Toll-like receptor 9 (H0Y858), Homo sapiens

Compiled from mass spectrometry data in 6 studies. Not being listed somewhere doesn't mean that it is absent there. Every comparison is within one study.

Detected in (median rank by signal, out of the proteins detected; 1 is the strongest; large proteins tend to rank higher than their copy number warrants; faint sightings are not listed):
ACH-3P cells; #1500 of 2600 (1 study)
SEM cells; #3000 of 8100 (1 study)
hCMEC/D3 cells; #2000 of 3200 (1 study)
SH-SY5Y cells; #4700 of 8700 (1 study)
Mast97 cells; #4700 of 8700 (1 study)
MAST109 cells; #4800 of 8700 (1 study)
HT-1080 cells; #5000 of 8900 (1 study)
KCNR cells; #5200 of 8700 (1 study)

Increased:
CTCF degradation by IAA (48 h) vs untreated — human SEM B-cell acute lymphoblastic leukemia cells carrying an auxin-inducible degron on CTCF — 1.3-fold (n=3)

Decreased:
formalin-fixed paraffin-embedded vs fresh frozen preservation — WHO grade I meningioma tumour tissue from patients — 3.1-fold (n=8)